Protein content of differentiated mouse E11 podocytes carrying a non-targeting sgRNA (1 to 312 of 5317)

E11 is an immortalized mouse podocyte line. It proliferates at 33 °C and differentiates when moved to 37 °C, where it was kept for two weeks. These cells carry a non-targeting guide RNA and went through the same lentiviral CRISPR, selection and single-colony cloning steps as knockout lines made from E11. Whole-cell lysates were digested and measured by data-independent acquisition.

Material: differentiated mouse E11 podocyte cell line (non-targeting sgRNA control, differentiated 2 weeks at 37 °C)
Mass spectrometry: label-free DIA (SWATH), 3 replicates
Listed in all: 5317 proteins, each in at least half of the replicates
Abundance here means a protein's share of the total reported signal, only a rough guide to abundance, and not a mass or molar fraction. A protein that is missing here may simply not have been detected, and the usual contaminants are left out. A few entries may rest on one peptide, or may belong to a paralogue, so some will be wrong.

Histone H4 (H4c1) [P62806] [3.4%]
Actin, cytoplasmic 1 (Actb/Actg1) [P60710] [3.3%]
Histone H2A type 2-B (H2ac21) [Q64522] [3.1%]
Histone H3.3C (H3-5/H3c1/H3c2/…) [P02301] [3.1%]
Histone H2B type 1-F/J/L (H2bc7/H2bc14/H2bc3/…) [P10853] [2.8%]
Vimentin (Vim) [P20152] [2.3%]
Histone H2A type 1-B (H2ac4/H2ac6/H2ac7/…) [C0HKE1] [1.9%]
Prosaposin (Psap) [Q61207] [0.97%]
Elongation factor 1-alpha 1 (Eef1a1/Eef1a2) [P10126] [0.82%]
Tubulin beta-1 chain (Tubb1/Tubb4b/Tubb5/…) [A2AQ07] [0.72%]
Tubulin alpha-1A chain (Tuba1a) [P68369] [0.71%]
Histone H1.2 (H1-2/H1-3) [P15864] [0.63%]
14-3-3 protein gamma (Ywhag/Ywhae/Ywhaz/…) [P61982] [0.63%]
Glyceraldehyde-3-phosphate dehydrogenase (Gapdh) [P16858] [0.57%]
Protein S100-A6 (S100a6) [P14069] [0.51%]
Histone H1.4 (H1-4) [P43274] [0.5%]
Galectin-1 (Lgals1) [P16045] [0.5%]
Tubulin alpha-4A chain (Tuba4a) [P68368] [0.47%]
Solute carrier family 25 member 3 (Slc25a3) [Q8VEM8] [0.47%]
Tubulin beta-5 chain (Tubb5/Tubb2a/Tubb2b/…) [P99024] [0.47%]
Heat shock protein HSP 90-beta (Hsp90ab1) [P11499] [0.47%]
Peptidyl-prolyl cis-trans isomerase A (Ppia) [P17742] [0.43%]
Tubulin beta-4B chain (Tubb4b/Tubb5/Tubb2a/…) [P68372] [0.43%]
ATP synthase F(1) complex subunit alpha, mitochondrial (Atp5f1a) [Q03265] [0.41%]
Ubiquitin-ribosomal protein eS31 fusion protein (Rps27a) [P62983] [0.41%]
Heat shock protein HSP 90-alpha (Hsp90aa1/Hsp90ab1) [P07901] [0.41%]
Endoplasmin (Hsp90b1) [P08113] [0.41%]
Heat shock-related 70 kDa protein 2 (Hspa2/Hspa5/Hspa8) [P17156] [0.37%]
ATP synthase F(1) complex catalytic subunit beta, mitochondrial (Atp5f1b) [P56480] [0.37%]
AHNAK nucleoprotein (desmoyokin) (Ahnak) [E9Q616] [0.36%]
Histone H1.5 (H1-5) [P43276] [0.35%]
Alpha-enolase (Eno1) [P17182] [0.33%]
Heterogeneous nuclear ribonucleoprotein A1 (Hnrnpa1) [P49312] [0.33%]
10 kDa heat shock protein, mitochondrial (Hspe1) [Q64433] [0.32%]
Malate dehydrogenase, mitochondrial (Mdh2) [P08249] [0.31%]
L-lactate dehydrogenase B chain (Ldhb) [P16125] [0.31%]
Nucleoside diphosphate kinase A (Nme1/Nme2) [P15532] [0.29%]
ADP/ATP translocase 1 (Slc25a4/Slc25a5) [P48962] [0.28%]
Endoplasmic reticulum chaperone BiP (Hspa5) [P20029] [0.28%]
Calreticulin (Calr) [P14211] [0.26%]
Ezrin (Ezr/Msn/Rdx) [P26040] [0.26%]
Annexin A3 (Anxa3) [O35639] [0.26%]
Cofilin-1 (Cfl1) [P18760] [0.26%]
Tropomyosin alpha-1 chain (Tpm1) [P58771] [0.26%]
Heat shock cognate 71 kDa protein (Hspa8) [P63017] [0.26%]
Annexin A5 (Anxa5) [P48036] [0.25%]
Heterogeneous nuclear ribonucleoproteins A2/B1 (Hnrnpa2b1) [O88569] [0.24%]
GTP-binding nuclear protein Ran (Ran) [P62827] [0.24%]
Prelamin-A/C (Lmna) [P48678] [0.23%]
Elongation factor 2 (Eef2) [P58252] [0.22%]
Peroxiredoxin-4 (Prdx4/Prdx1) [O08807] [0.22%]
Annexin A2 (Anxa2) [P07356] [0.22%]
ADP/ATP translocase 2 (Slc25a5) [P51881] [0.21%]
Citrate synthase, mitochondrial (Cs) [Q9CZU6] [0.21%]
Serpin H1 (Serpinh1) [P19324] [0.21%]
Stress-70 protein, mitochondrial (Hspa9) [P38647] [0.2%]
Peroxiredoxin-1 (Prdx1) [P35700] [0.2%]
Heterogeneous nuclear ribonucleoprotein A3 (Hnrnpa3) [Q8BG05] [0.2%]
Heterogeneous nuclear ribonucleoprotein K (Hnrnpk) [P61979] [0.2%]
Non-selective voltage-gated ion channel VDAC1 (Vdac1) [Q60932] [0.2%]
Pyruvate kinase PKM (Pkm) [P52480] [0.2%]
Tropomyosin alpha-4 chain (Tpm4) [Q6IRU2] [0.19%]
60 kDa heat shock protein, mitochondrial (Hspd1) [P63038] [0.19%]
Heterogeneous nuclear ribonucleoprotein U (Hnrnpu) [Q8VEK3] [0.19%]
Eukaryotic initiation factor 4A-II (Eif4a2/Eif4a1) [P10630] [0.18%]
Lysosome-associated membrane glycoprotein 2 (Lamp2) [P17047] [0.18%]
Calmodulin-1 (Calm1/Calm2/Calm3) [P0DP26] [0.18%]
L-lactate dehydrogenase A chain (Ldha/Ldhb) [P06151] [0.17%]
DNA replication licensing factor MCM3 (Mcm3) [P25206] [0.17%]
Macrophage migration inhibitory factor (Mif) [P34884] [0.17%]
Profilin-1 (Pfn1) [P62962] [0.17%]
Tropomyosin alpha-3 chain (Tpm3/Tpm1/Tpm2) [P21107] [0.17%]
Protein disulfide-isomerase (P4hb) [P09103] [0.17%]
Small ribosomal subunit protein uS15 (Rps13) [P62301] [0.17%]
Protein disulfide-isomerase A3 (Pdia3) [P27773] [0.17%]
Ras-related protein Rab-15 (Rab15) [Q8K386] [0.17%]
Large ribosomal subunit protein uL15 (Rpl27a) [P14115] [0.17%]
116 kDa U5 small nuclear ribonucleoprotein component (Eftud2/Eef2) [O08810] [0.16%]
Small ribosomal subunit protein uS4 (Rps9) [Q6ZWN5] [0.16%]
Mitogen-activated protein kinase kinase kinase 19 (Map3k19) [E9Q3S4] [0.16%]
ATP-dependent RNA helicase DDX39A (Ddx39a/Ddx39b) [Q8VDW0] [0.16%]
Splicing factor, proline- and glutamine-rich (Sfpq/Nono) [Q8VIJ6] [0.15%]
Heterogeneous nuclear ribonucleoproteins C1/C2 (Hnrnpc) [Q9Z204] [0.15%]
Nucleolin (Ncl) [P09405] [0.15%]
Small ribosomal subunit protein uS8 (Rps15a) [P62245] [0.15%]
Fibronectin (Fn1) [P11276] [0.15%]
Small ribosomal subunit protein uS13 (Rps18) [P62270] [0.15%]
Superoxide dismutase [Cu-Zn] (Sod1) [P08228] [0.14%]
Myosin-9 (Myh9) [Q8VDD5] [0.14%]
LIM domain and actin-binding protein 1 (Lima1) [Q9ERG0] [0.14%]
Cytochrome c oxidase subunit 2 (Mtco2) [P00405] [0.14%]
Aspartate aminotransferase, mitochondrial (Got2) [P05202] [0.14%]
Heterogeneous nuclear ribonucleoprotein A/B (Hnrnpab) [Q99020] [0.14%]
Small ribosomal subunit protein eS25 (Rps25) [P62852] [0.13%]
Alpha-actinin-4 (Actn4/Actn1) [P57780] [0.13%]
Small nuclear ribonucleoprotein E (Snrpe) [P62305] [0.13%]
Large ribosomal subunit protein P2 (Rplp2) [P99027] [0.13%]
Transgelin-2 (Tagln2) [Q9WVA4] [0.13%]
Large ribosomal subunit protein eL6 (Rpl6) [P47911] [0.13%]
ADP-ribosylation factor 4 (Arf4/Arf5) [P61750] [0.13%]
Small ribosomal subunit protein eS4 (Rps4x) [P62702] [0.13%]
Elongation factor 1-beta (Eef1b) [O70251] [0.13%]
Thioredoxin (Txn) [P10639] [0.13%]
Lamina-associated polypeptide 2, isoforms alpha/zeta (Tmpo) [Q61033] [0.13%]
Large ribosomal subunit protein P1 (Rplp1) [P47955] [0.12%]
Large ribosomal subunit protein uL11 (Rpl12) [P35979] [0.12%]
Small ribosomal subunit protein eS7 (Rps7) [P62082] [0.12%]
Peptidyl-prolyl cis-trans isomerase B (Ppib) [P24369] [0.12%]
14-3-3 protein epsilon (Ywhae) [P62259] [0.12%]
Ras-related protein Rab-8A (Rab8a/Rab10/Rab8b/…) [P55258] [0.12%]
Myosin light polypeptide 6 (Myl6) [Q60605] [0.12%]
ATP-binding cassette sub-family F member 1 (Abcf1) [Q6P542] [0.12%]
Small ribosomal subunit protein eS1 (Rps3a) [P97351] [0.12%]
Non-selective voltage-gated ion channel VDAC3 (Vdac3) [Q60931] [0.12%]
Lamin-B1 (Lmnb1/Lmnb2/Lmna) [P14733] [0.12%]
Reticulon-4 (Rtn4) [Q99P72] [0.12%]
D-3-phosphoglycerate dehydrogenase (Phgdh) [Q61753] [0.12%]
Small ribosomal subunit protein uS9 (Rps16) [P14131] [0.12%]
Aspartyl aminopeptidase (Dnpep) [Q9Z2W0] [0.12%]
Serine/arginine-rich splicing factor 3 (Srsf3) [P84104] [0.12%]
Large ribosomal subunit protein uL1 (Rpl10a) [P53026] [0.12%]
Nucleophosmin (Npm1) [Q61937] [0.12%]
Large ribosomal subunit protein eL34 (Rpl34) [Q9D1R9] [0.11%]
2-iminobutanoate/2-iminopropanoate deaminase (Rida) [P52760] [0.11%]
A-kinase anchor protein 12 (Akap12) [Q9WTQ5] [0.11%]
Glutathione S-transferase Mu 1 (Gstm1/Gstm2/Gstm3) [P10649] [0.11%]
Small ribosomal subunit protein uS17 (Rps11) [P62281] [0.11%]
Large ribosomal subunit protein uL13 (Rpl13a) [P19253] [0.11%]
Small ribosomal subunit protein RACK1 (Rack1) [P68040] [0.11%]
Small ribosomal subunit protein eS26 (Rps26) [P62855] [0.11%]
Large ribosomal subunit protein uL2 (Rpl8) [P62918] [0.11%]
Calnexin (Canx) [P35564] [0.1%]
Large ribosomal subunit protein eL8 (Rpl7a) [P12970] [0.1%]
Serine/arginine-rich splicing factor 5 (Srsf5/Srsf6/Srsf4) [O35326] [0.1%]
Small ribosomal subunit protein uS2 (Rpsa) [P14206] [0.1%]
Protein S100-A10 (S100a10) [P08207] [0.1%]
Large ribosomal subunit protein eL38 (Rpl38) [Q9JJI8] [0.1%]
Large ribosomal subunit protein eL13 (Rpl13) [P47963] [0.1%]
E3 ubiquitin-protein ligase RNF213 (Rnf213) [E9Q555] [0.1%]
Large ribosomal subunit protein uL29 (Rpl35) [Q6ZWV7] [0.1%]
Atrial natriuretic peptide receptor 3 (Npr3) [P70180] [0.099%]
Annexin A1 (Anxa1) [P10107] [0.099%]
Large ribosomal subunit protein uL24 (Rpl26) [P61255] [0.099%]
Filamin-A (Flna) [Q8BTM8] [0.098%]
Filamin-B (Flnb/Flna/Flnc) [Q80X90] [0.097%]
Small ribosomal subunit protein eS19 (Rps19) [Q9CZX8] [0.097%]
Small ribosomal subunit protein eS28 (Rps28) [P62858] [0.097%]
Large ribosomal subunit protein uL30 (Rpl7) [P14148] [0.096%]
Small ribosomal subunit protein uS3 (Rps3) [P62908] [0.096%]
ATP synthase peripheral stalk subunit OSCP, mitochondrial (Atp5po) [Q9DB20] [0.096%]
High mobility group protein B1 (Hmgb1) [P63158] [0.096%]
Probable ATP-dependent RNA helicase DDX17 (Ddx17/Ddx5) [Q501J6] [0.095%]
Fructose-bisphosphate aldolase A (Aldoa) [P05064] [0.095%]
NADH-cytochrome b5 reductase 3 (Cyb5r3) [Q9DCN2] [0.094%]
Moesin (Msn) [P26041] [0.094%]
Epoxide hydrolase 1 (Ephx1) [Q9D379] [0.093%]
Ras-related protein Rap-1A (Rap1a/Rap1b) [P62835] [0.093%]
Small ribosomal subunit protein uS5 (Rps2) [P25444] [0.093%]
Large ribosomal subunit protein eL18 (Rpl18) [P35980] [0.092%]
Elongation factor 1-delta (Eef1d) [P57776] [0.092%]
Transketolase (Tkt) [P40142] [0.091%]
Caldesmon 1 (Cald1) [E9QA15] [0.091%]
Elongation factor 1-gamma (Eef1g) [Q9D8N0] [0.091%]
ATP synthase F(1) complex subunit gamma, mitochondrial (Atp5f1c) [Q91VR2] [0.091%]
Heterogeneous nuclear ribonucleoprotein D0 (Hnrnpd/Hnrnpdl) [Q60668] [0.091%]
Guanine nucleotide-binding protein G(i) subunit alpha-2 (Gnai2/Gnas/Gnai3) [P08752] [0.091%]
Small ribosomal subunit protein eS6 (Rps6) [P62754] [0.09%]
14-3-3 protein zeta/delta (Ywhaz) [P63101] [0.09%]
Ubiquitin-conjugating enzyme E2 N (Ube2n) [P61089] [0.09%]
Large ribosomal subunit protein uL4 (Rpl4) [Q9D8E6] [0.089%]
Histone H2A.Z (H2az1/H2az2) [P0C0S6] [0.088%]
Barrier-to-autointegration factor (Banf1) [O54962] [0.088%]
Large ribosomal subunit protein eL27 (Rpl27) [P61358] [0.088%]
CD63 antigen (Cd63) [P41731] [0.088%]
T-complex protein 1 subunit delta (Cct4) [P80315] [0.087%]
Large ribosomal subunit protein eL31 (Rpl31) [P62900] [0.087%]
Large ribosomal subunit protein eL30 (Rpl30) [P62889] [0.086%]
Rho GDP-dissociation inhibitor 1 (Arhgdia) [Q99PT1] [0.086%]
Serine hydroxymethyltransferase, mitochondrial (Shmt2) [Q9CZN7] [0.085%]
Phosphoglycerate kinase 1 (Pgk1) [P09411] [0.085%]
Asparagine--tRNA ligase, cytoplasmic (Nars1) [Q8BP47] [0.085%]
T-complex protein 1 subunit epsilon (Cct5) [P80316] [0.084%]
Large ribosomal subunit protein uL18 (Rpl5) [P47962] [0.083%]
Ras-related protein Rab-5C (Rab5c/Rab5b/Rab5a) [P35278] [0.083%]
Core histone macro-H2A.2 (Macroh2a2/Macroh2a1) [Q8CCK0] [0.082%]
Cytochrome c oxidase subunit 6C (Cox6c) [Q9CPQ1] [0.081%]
Large ribosomal subunit protein uL23 (Rpl23a) [P62751] [0.081%]
Deoxynucleotidyltransferase terminal-interacting protein 2 (Dnttip2) [Q8R2M2] [0.081%]
Prolyl 4-hydroxylase subunit alpha-1 (P4ha1) [Q60715] [0.081%]
Fascin (Fscn1) [Q61553] [0.081%]
WD repeat-containing protein 1 (Wdr1) [O88342] [0.08%]
Peroxiredoxin-2 (Prdx2) [Q61171] [0.08%]
Integrin beta-1 (Itgb1) [P09055] [0.08%]
Non-selective voltage-gated ion channel VDAC2 (Vdac2) [Q60930] [0.08%]
Polypyrimidine tract-binding protein 2 (Ptbp2) [Q91Z31] [0.08%]
Complement component 1 Q subcomponent-binding protein, mitochondrial (C1qbp) [O35658] [0.08%]
ATP synthase F(0) complex subunit f, mitochondrial (Atp5mf) [P56135] [0.078%]
Structural maintenance of chromosomes protein 2 (Smc2) [Q8CG48] [0.078%]
Small ribosomal subunit protein eS8 (Rps8) [P62242] [0.077%]
Large ribosomal subunit protein eL19 (Rpl19) [P84099] [0.077%]
Triosephosphate isomerase (Tpi1) [P17751] [0.077%]
Malate dehydrogenase, cytoplasmic (Mdh1) [P14152] [0.077%]
Transitional endoplasmic reticulum ATPase (Vcp) [Q01853] [0.077%]
Ras-related C3 botulinum toxin substrate 1 (Rac1) [P63001] [0.077%]
Rho-related GTP-binding protein RhoC (Rhoc/Rhoa) [Q62159] [0.077%]
Ras-related protein Rab-1A (Rab1a/Rab1b) [P62821] [0.076%]
Phosphoglycerate mutase 1 (Pgam1) [Q9DBJ1] [0.076%]
T-complex protein 1 subunit theta (Cct8) [P42932] [0.075%]
Ras-related protein Rab-11B (Rab11b) [P46638] [0.074%]
Small ribosomal subunit protein uS11 (Rps14) [P62264] [0.074%]
Aquaporin-1 (Aqp1) [Q02013] [0.074%]
Dihydrolipoyllysine-residue acetyltransferase component of pyruvate dehydrogenase complex, mitochondrial (Dlat) [Q8BMF4] [0.074%]
T-complex protein 1 subunit gamma (Cct3) [P80318] [0.073%]
Hyaluronan synthase 1 (Has1) [Q61647] [0.073%]
Large ribosomal subunit protein eL22 (Rpl22) [P67984] [0.073%]
Guanine nucleotide-binding protein G(I)/G(S)/G(T) subunit beta-1 (Gnb1/Gnb2) [P62874] [0.073%]
Large ribosomal subunit protein uL10 (Rplp0) [P14869] [0.073%]
Serine/arginine-rich splicing factor 2 (Srsf2) [Q62093] [0.072%]
RNA-binding protein FUS (Fus) [P56959] [0.072%]
Heterogeneous nuclear ribonucleoprotein M (Hnrnpm) [Q9D0E1] [0.072%]
Gamma-crystallin D (Crygd/Cryga/Cryge/…) [P04342] [0.072%, seen in 2 of 3]
Large ribosomal subunit protein eL14 (Rpl14) [Q9CR57] [0.071%]
Calponin-2 (Cnn2/Cnn3) [Q08093] [0.071%]
Aldehyde dehydrogenase, mitochondrial (Aldh2) [P47738] [0.071%]
Small nuclear ribonucleoprotein Sm D3 (Snrpd3) [P62320] [0.071%]
Polyadenylate-binding protein 1 (Pabpc1) [P29341] [0.071%]
Aconitate hydratase, mitochondrial (Aco2) [Q99KI0] [0.07%]
Large ribosomal subunit protein uL3 (Rpl3) [P27659] [0.07%]
Neutral alpha-glucosidase AB (Ganab) [Q8BHN3] [0.07%]
Cytochrome c oxidase subunit 4 isoform 1, mitochondrial (Cox4i1) [P19783] [0.07%]
Splicing factor U2AF 35 kDa subunit (U2af1) [Q9D883] [0.07%]
Cathepsin D (Ctsd) [P18242] [0.07%]
Large ribosomal subunit protein uL6 (Rpl9) [P51410] [0.069%]
Isocitrate dehydrogenase [NADP], mitochondrial (Idh2) [P54071] [0.069%]
Cytochrome c oxidase subunit NDUFA4 (Ndufa4) [Q62425] [0.069%]
Myosin-10 (Myh10/Myh9) [Q61879] [0.069%]
Leucine-rich repeat-containing protein 59 (Lrrc59) [Q922Q8] [0.069%]
Eukaryotic initiation factor 4A-I (Eif4a1) [P60843] [0.069%]
ATP synthase F(0) complex subunit e, mitochondrial (Atp5me) [Q06185] [0.069%]
DNA replication licensing factor MCM7 (Mcm7) [Q61881] [0.068%]
Eukaryotic translation initiation factor 5A-1 (Eif5a) [P63242] [0.068%]
Small ribosomal subunit protein eS21 (Rps21) [Q9CQR2] [0.068%]
Chloride intracellular channel protein 1 (Clic1) [Q9Z1Q5] [0.068%]
Isocitrate dehydrogenase [NADP] cytoplasmic (Idh1/Idh2) [O88844] [0.068%]
Small ribosomal subunit protein uS10 (Rps20) [P60867] [0.068%]
Amine oxidase [flavin-containing] A (Maoa) [Q64133] [0.068%]
Ras-related protein Rab-7a (Rab7a) [P51150] [0.067%]
14-3-3 protein eta (Ywhah) [P68510] [0.067%]
Mitochondrial import receptor subunit TOM5 homolog (Tomm5) [B1AXP6] [0.067%]
NHP2-like protein 1 (Snu13) [Q9D0T1] [0.066%]
Large ribosomal subunit protein uL5 (Rpl11) [Q9CXW4] [0.066%]
Clathrin heavy chain 1 (Cltc) [Q68FD5] [0.066%]
RNA-binding protein 3 (Rbm3) [O89086] [0.066%]
Large ribosomal subunit protein eL15 (Rpl15) [Q9CZM2] [0.066%]
T-complex protein 1 subunit beta (Cct2) [P80314] [0.066%]
Tropomyosin 3, related sequence 7 (Tpm3-rs7) [D3Z2H9] [0.066%]
Large ribosomal subunit protein eL33 (Rpl35a) [O55142] [0.065%]
High mobility group protein B2 (Hmgb2/Hmgb1) [P30681] [0.065%]
Prohibitin-2 (Phb2) [O35129] [0.065%]
Myosin regulatory light chain 12B (Myl12b) [Q3THE2] [0.064%]
Protein S100-A11 (S100a11) [P50543] [0.064%]
Protein disulfide-isomerase A6 (Pdia6) [Q922R8] [0.064%]
Large ribosomal subunit protein uL22 (Rpl17) [Q9CPR4] [0.063%]
Peroxiredoxin-5, mitochondrial (Prdx5) [P99029] [0.063%]
Cyclin-dependent kinase 1 (Cdk1/Cdk4/Cdk5/…) [P11440] [0.063%]
Small ribosomal subunit protein eS12 (Rps12) [P63323] [0.063%]
Nuclear transport factor 2 (Nutf2) [P61971] [0.062%]
Ornithine aminotransferase, mitochondrial (Oat) [P29758] [0.062%]
Myosin light chain 3 (Myl3) [P09542] [0.061%]
Cystatin-B (Cstb) [Q62426] [0.061%]
Serine/arginine-rich splicing factor 1 (Srsf1) [Q6PDM2] [0.061%]
Small ribosomal subunit protein eS10 (Rps10) [P63325] [0.061%]
T-complex protein 1 subunit alpha (Tcp1) [P11983] [0.061%]
Heterogeneous nuclear ribonucleoprotein H (Hnrnph1/Hnrnph2) [O35737] [0.06%]
T-complex protein 1 subunit zeta (Cct6a) [P80317] [0.06%]
Sodium/potassium-transporting ATPase subunit alpha-1 (Atp1a1) [Q8VDN2] [0.06%]
Prohibitin 1 (Phb1) [P67778] [0.059%]
Large ribosomal subunit protein uL16 (Rpl10) [Q6ZWV3] [0.059%]
T-complex protein 1 subunit eta (Cct7) [P80313] [0.059%]
Rab GDP dissociation inhibitor alpha (Gdi1/Gdi2) [P50396] [0.059%]
Heterogeneous nuclear ribonucleoprotein F (Hnrnpf) [Q9Z2X1] [0.058%]
Proliferating cell nuclear antigen (Pcna) [P17918] [0.058%]
Calumenin (Calu) [O35887] [0.057%]
Reticulon-3 (Rtn3) [Q9ES97] [0.057%]
ATP synthase F(0) complex subunit 8 (Mtatp8) [P03930] [0.057%]
Thioredoxin-dependent peroxide reductase, mitochondrial (Prdx3) [P20108] [0.057%]
Rab GDP dissociation inhibitor beta (Gdi2) [Q61598] [0.057%]
Large ribosomal subunit protein uL14 (Rpl23) [P62830] [0.057%]
Stathmin (Stmn1) [P54227] [0.057%]
ATPase inhibitor, mitochondrial (Atp5if1) [O35143] [0.056%]
Gelsolin (Gsn) [P13020] [0.056%]
Lysosome-associated membrane glycoprotein 1 (Lamp1) [P11438] [0.056%]
Probable ATP-dependent RNA helicase DDX5 (Ddx5) [Q61656] [0.056%]
NPC intracellular cholesterol transporter 2 (Npc2) [Q9Z0J0] [0.056%]
Amino acid transporter heavy chain SLC3A2 (Slc3a2) [P10852] [0.056%]
Carboxypeptidase Q (Cpq) [Q9WVJ3] [0.056%]
ATP synthase F(0) complex subunit g, mitochondrial (Atp5mg) [Q9CPQ8] [0.055%]
Prostaglandin E synthase 3 (Ptges3) [Q9R0Q7] [0.055%]
ATP synthase peripheral stalk subunit b, mitochondrial (Atp5pb) [Q9CQQ7] [0.055%]
Nucleoside diphosphate kinase B (Nme2) [Q01768] [0.055%]
Alpha-actinin-1 (Actn1) [Q7TPR4] [0.055%]
Glutamate dehydrogenase 1, mitochondrial (Glud1) [P26443] [0.055%]
Histone-binding protein RBBP4 (Rbbp4/Rbbp7) [Q60972] [0.055%]
Cytochrome c oxidase subunit 5B, mitochondrial (Cox5b) [P19536] [0.054%]
Trifunctional enzyme subunit beta, mitochondrial (Hadhb) [Q99JY0] [0.053%]
Large ribosomal subunit protein eL24 (Rpl24) [Q8BP67] [0.052%]
Serine/arginine-rich splicing factor 7 (Srsf7) [Q8BL97] [0.052%]
ELAV-like protein 1 (Elavl1) [P70372] [0.052%]
ATP synthase peripheral stalk subunit d, mitochondrial (Atp5pd) [Q9DCX2] [0.052%]
Ubiquitin-like modifier-activating enzyme 1 (Uba1) [Q02053] [0.052%]
Collagen alpha-1(XVIII) chain (Col18a1) [P39061] [0.051%]
Large ribosomal subunit protein eL20 (Rpl18a) [P62717] [0.051%]

Histones, cytoplasmic actin, vimentin, tubulins and chaperones such as HSP90 and BiP head the list, which fits a whole-cell lysate of a cultured mesenchymal-like line. Vimentin, galectin-1 and S100-A6 rank near the top, as expected for cultured podocytes, which take on mesenchymal features in vitro.